**Oryza sativa P0575F10.6-1 Arginine/serine-rich splicing factor RSp41**

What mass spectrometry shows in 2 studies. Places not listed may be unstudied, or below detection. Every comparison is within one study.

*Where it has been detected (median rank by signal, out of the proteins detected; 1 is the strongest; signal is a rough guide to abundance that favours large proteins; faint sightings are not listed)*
• leaf: no. 3200 of 7700 (2 studies, 2600 to 3900)
• seed: no. 3700 of 6000 (1 study)

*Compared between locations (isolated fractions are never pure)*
• seed vs leaf — Oryza sativa — 2× lower (n=3)